## Methanococcus maripaludis MMP0593, Walker type ATPase

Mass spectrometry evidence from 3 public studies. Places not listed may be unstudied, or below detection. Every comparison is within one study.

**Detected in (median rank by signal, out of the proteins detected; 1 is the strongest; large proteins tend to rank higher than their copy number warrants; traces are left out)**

• cultured cells (Methanococcus maripaludis with Desulfovibrio vulgaris) | rank 630 of 3000 (1 study)
• cultured cells | rank 370 of 730 (3 studies, 370 to 390)

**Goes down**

• syntrophic coculture of Methanococcus maripaludis and Desulfovibrio vulgaris; HR2 coculture sample 1000 vs ancestral coculture: 2.3× (n=5)